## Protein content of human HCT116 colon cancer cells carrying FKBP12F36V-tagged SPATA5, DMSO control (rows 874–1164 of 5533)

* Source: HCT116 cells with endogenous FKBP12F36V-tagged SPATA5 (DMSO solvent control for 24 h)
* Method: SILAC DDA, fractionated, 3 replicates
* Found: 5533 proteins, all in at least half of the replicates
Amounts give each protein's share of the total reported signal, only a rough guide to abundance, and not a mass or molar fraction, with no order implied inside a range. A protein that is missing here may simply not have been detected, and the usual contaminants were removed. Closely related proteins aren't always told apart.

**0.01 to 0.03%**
* ABCF2
* ACACA
* ACAT2
* ACO2
* ACSL3
* ACSL5
* ACTR1A
* ADH5
* ADIRF
* ADSS2
* AK1
* AK3
* AK4
* AKR7A2
* ALDH1B1
* ALDH2
* ALDH3A2
* ALDH7A1
* ALDH9A1
* ANP32E
* ANXA4
* AP2A1
* AP3D1
* APMAP
* ARF1
* ARHGEF1
* ARID2
* ASMTL
* ASS1
* ATP5IF1
* ATP5ME
* ATP5PB
* ATP5PF
* ATXN10
* BAG2
* BAG3
* BAG6
* BAIAP2
* BCCIP
* BLMH
* BRIX1
* BYSL
* CAB39
* CALD1
* CALU
* CAPNS1
* CAT
* CAV1
* CCAR1
* CCDC86
* CDK1
* CHERP
* CIAPIN1
* CLINT1
* CLPP
* CLPX
* CMPK1
* CNN2
* CNN3
* COMT
* COPB2
* COPS2
* COPZ1
* CORO1C
* CRIP1
* CSNK2B
* CTBP2
* CTSD
* CYC1
* CYFIP1
* CYRIB
* DDX18
* DDX19A
* DDX23
* DDX27
* DDX54
* DDX56
* DEK
* DIS3
* DNAJB11
* DNTTIP2
* DPYSL2
* DTYMK
* ECHS1
* ECI1
* EDC4
* EIF1
* EIF1AX/EIF1AY
* EIF3K
* EIF4A2
* EMG1
* ENSA
* EPB41L2
* EPHA2
* ERP44
* ESF1
* ESYT1
* ETF1
* EWSR1
* EXOSC10
* EXOSC4
* FAF2
* FAM120A
* FAM3C
* FDPS
* GDA
* GFPT1
* GNB1
* GNB2/GNB4
* GPD2
* GRB2
* GRSF1
* GSS
* GTF2F1
* GTF2F2
* HAT1
* HDAC1
* HDHD5
* HECTD1
* HK1
* HLA-A
* HMGB3
* HMGN1
* HMOX2
* HNRNPH3
* IARS2
* IDH3B
* IGF2BP2
* IPO7
* IPO9
* ISG15
* ITPR3
* JPT2
* KRR1
* LACTB2
* LARP1
* LGALS3
* LMAN1
* LRPAP1
* LRRFIP1
* LSM3
* LUC7L3
* MAP2K2
* MAPK1
* ME1
* ME2
* MPHOSPH10
* MPRIP
* MRPS22
* MRPS27
* MRTO4
* MTCH2
* MTREX
* MYL12A/MYL12B
* MYO18A
* MYO6
* NAA10
* NAA50
* NAPRT
* NDUFA8
* NDUFAB1
* NDUFB10
* NIFK
* NIPSNAP1
* NLN
* NOB1
* NOC2L
* NOL10
* NOMO3/NOMO2
* NOSIP
* NPM3
* NSUN5
* NUCB1
* NUP155
* NUP205
* NUP98
* OGFR
* OPA1
* OTUB1
* PABPN1
* PACSIN2
* PAPSS1
* PCBP1
* PCK2
* PDAP1
* PDHA1
* PDLIM7
* PFDN1
* PFDN5
* PFDN6
* PITRM1
* PMPCB
* POLR2B
* PPFIBP1
* PREP
* PRMT1
* PRPF4
* PRPF40A
* PRPF6
* PRRC2A
* PSMB7
* PSMD12
* PSMD4
* PSMD5
* PSME2
* PTCD3
* PTK7
* PTMS
* PTPN11
* PWP2
* RAB14
* RALY
* RAP1B/RAP1BL
* RAVER1
* RBBP7
* RBM12
* RBM28
* RBM39
* RBP1
* RCN1
* RDX
* REEP5
* ROCK2
* RPL36A
* RPL38
* RPS10/RPS10P5
* RPS24
* RRM1
* RRM2
* RRP15
* RRP9
* S100A11
* S100A13
* SAE1
* SAP18
* SART3
* SCFD1
* SCRIB
* SDHB
* SEC61B
* SF3A2
* SGTA
* SH3BGRL3
* SHTN1
* SLC16A3
* SLC25A6
* SLTM
* SNRPA1
* SNRPG/SNRPGP15
* SNW1
* SNX3
* SPR
* SRM
* SRSF6
* STAU1
* STK39
* SUCLG2
* SULT1A4/SULT1A3
* SUMO1
* TCERG1
* TFAM
* TIPRL
* TKFC
* TMA7/TMA7B
* TMX1
* TOMM40
* TRIP10
* TRIP12
* TRIP6
* TSR1
* TUBB
* TUBB6
* TXNDC12
* TXNDC17
* TXNRD1
* TYMP
* UBE2K
* UBQLN1
* UBR4
* UFD1
* UHRF1
* UMPS
* UTP18
* VAPB
* VPS4B
* WDR36
* XPNPEP1
* YBX1
* YBX3
* YTHDF2
* ZYX